## Homo sapiens Signaling lymphocytic activation molecule (SLAMF1)

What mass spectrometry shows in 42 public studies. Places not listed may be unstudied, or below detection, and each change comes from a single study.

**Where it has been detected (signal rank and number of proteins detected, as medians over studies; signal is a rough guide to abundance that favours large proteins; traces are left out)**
CD8+ T cells — no. 970 of 2900 (1 study)
neutrophils — no. 1600 of 5000 (1 study)
T cells — no. 1700 of 4400 (5 studies, 1400 to 2600)
CD8+ CAR-T cells — no. 2100 of 6400 (1 study)
SD-1 cells — no. 2200 of 5700 (1 study)
urine — no. 1400 of 2100 (2 studies, 1300 to 1400)
CD4+ T cells — no. 2700 of 7700 (2 studies, 2000 to 3400)
CD4+ CAR-T cells — no. 2400 of 5100 (1 study)
activated CD4+ T cells — no. 2000 of 3400 (1 study)
CD8+ T cell clones — no. 1800 of 2800 (1 study)
bone marrow plasma cells — no. 2300 of 3900 (1 study)
monocyte-derived mature dendritic cells — no. 2400 of 3900 (1 study)
monocyte-derived macrophages — no. 3000 of 5700 (3 studies, 1300 to 3300)
HMy2.C1R cells — no. 3400 of 7700 (1 study)
monocyte-derived mature dendritic cells (Homo sapiens with Human alphaherpesvirus 2) — no. 2500 of 3800 (1 study)
mature monocyte-derived dendritic cells — no. 2600 of 3800 (1 study)
SEM cells — no. 3900 of 8100 (1 study)
monocyte-derived mature dendritic cells (Homo sapiens with Human alphaherpesvirus 1) — no. 2700 of 3900 (1 study)
iPSC-derived macrophages — no. 3500 of 5300 (1 study)
memory T cells — no. 3700 of 5500 (1 study)
Ramos cells — no. 4500 of 6600 (1 study)
RC-K8 cells — no. 5400 of 7800 (1 study)

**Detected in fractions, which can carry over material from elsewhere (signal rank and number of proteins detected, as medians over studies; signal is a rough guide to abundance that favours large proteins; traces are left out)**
EBV B lymphoblastoid cells, cell surface — no. 63 of 2700 (1 study)
CD138+ myeloma plasma cells, cell surface — no. 40 of 330 (1 study)
RS4;11 cells, cell surface — no. 120 of 2600 (1 study)
B cells, cell surface (Homo sapiens with Human gammaherpesvirus 4) — no. 61 of 410 (1 study)
SEM cells, cell surface — no. 150 of 2400 (1 study)
ARH-77 cells, cell surface — no. 200 of 2500 (1 study)
BJAB cells, cell surface — no. 160 of 940 (1 study)
plasma cells, cell surface — no. 360 of 3500 (1 study)
P493-6 cells, membranes — no. 400 of 2700 (1 study)
BEL-1 cells, cell surface — no. 460 of 2300 (1 study)
KE-37 cells, centrosomes — no. 570 of 3000 (1 study)
BV-173 cells, cell surface — no. 540 of 2500 (1 study)

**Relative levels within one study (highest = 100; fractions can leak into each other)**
EBV B lymphoblastoid cells cell surface 100, SEM cells cell surface 48, RS4;11 cells cell surface 41, BEL-1 cells cell surface 8, down to SUP-B15 cells cell surface 1
SD-1 cells 100, UT-7 cells 19
RPMI-7951 cells 100, G-361 cells 94, A375 cells 61, SK-MEL-3 cells 49, down to SH-4 cells 1
COG-LL-356h cells 100, CCRF-SB cells 73, TALL-104 cells 66, 697 cells 41, down to MOLT-13 cells 4

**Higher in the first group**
primary B cells isolated from human peripheral blood and cultured | EBV infection (2 days) vs uninfected | 4.5-fold (n=3)
primary B cells isolated from human peripheral blood and cultured | EBV infection (4 days) vs uninfected | 2.7-fold (n=3)
primary B cells isolated from human peripheral blood and cultured | EBV infection (7 days) vs uninfected | 2.8-fold (n=3)
primary B cells isolated from human peripheral blood and cultured | EBV infection (14 days) vs uninfected | 2.6-fold (n=3)
primary B cells isolated from human peripheral blood and cultured | EBV infection (28 days) vs uninfected | 2.1-fold (n=3)
cell surface-enriched proteins from primary human CD14+ monocytes cultured overnight | IFNα2a vs untreated | 2.9-fold (n=5)
primary chronic lymphocytic leukemia B cells from peripheral blood of patients, cultured ex vivo | 48 h after BCR stimulation vs before stimulation | quantified only in 48 h (n=6)
primary chronic lymphocytic leukemia B cells from peripheral blood of patients, cultured ex vivo | 96 h after BCR stimulation vs before stimulation | quantified only in 96 h (n=6)
human iPSC-derived macrophages (KOLF2 line) differentiated in culture | LPS (24 h) vs unstimulated | 2.6-fold (n=3)
in vitro polarized macrophages derived from blood monocytes of healthy donors | M1 polarization (LPS + IFN-gamma) vs M2 polarization (IL-4 + IL-13) | 2-fold (n=3)
human SEM B-cell acute lymphoblastic leukemia cells carrying an auxin-inducible degron on CTCF | CTCF degradation by IAA (48 h) vs untreated | 1.8-fold (n=3)

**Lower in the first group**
chromatin fraction of human BLaER1 cells | 24 h after induction vs uninduced, both DMSO vehicle | 1.9-fold (n=3)
primary human monocyte-derived macrophages differentiated in vitro from blood CD14+ monocytes | M2a (M-CSF, then IL-4 and IL-13) vs M1 (GM-CSF, then LPS and IFN-γ) | quantified only in M1 (n=4)
primary human monocyte-derived macrophages differentiated in vitro from blood CD14+ monocytes | M2c (M-CSF, then IL-10) vs M1 (GM-CSF, then LPS and IFN-γ) | quantified only in M1 (n=4)
urine of people in living kidney transplantation | recipients 4 weeks after transplantation vs donors before transplantation | 1.9-fold (n=23)

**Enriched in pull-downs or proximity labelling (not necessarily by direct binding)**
anti-galectin-9 immunoprecipitates from human monocyte-derived dendritic cells vs anti-IgG isotype control immunoprecipitates from human monocyte-derived dendritic cells | galectin-9 IP vs isotype IgG IP | quantified only in Gal9 IP (n=3)

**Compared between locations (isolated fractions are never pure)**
Homo sapiens CD4+ T cells | membrane/organelle fraction vs cytosol, resting cells | 2.4-fold higher (n=3)

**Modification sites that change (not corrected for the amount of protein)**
Y281 tyrosine phosphorylation (Q13291): human TMD8 B-cell lymphoma cells expressing analog-sensitive CSK-T266G | 3-IB-PP1 (15 min) vs DMSO | 2.6-fold higher (n=2)
Y281 tyrosine phosphorylation (Q13291): human TMD8 B-cell lymphoma cells expressing analog-sensitive CSK-T266G | 3-IB-PP1 (120 min) vs DMSO | 2.4-fold higher (n=2)
Y281 tyrosine phosphorylation (Q13291): human TMD8 B-cell lymphoma cells | CSK inhibitor (15 min) vs DMSO | 1.9-fold higher (n=3)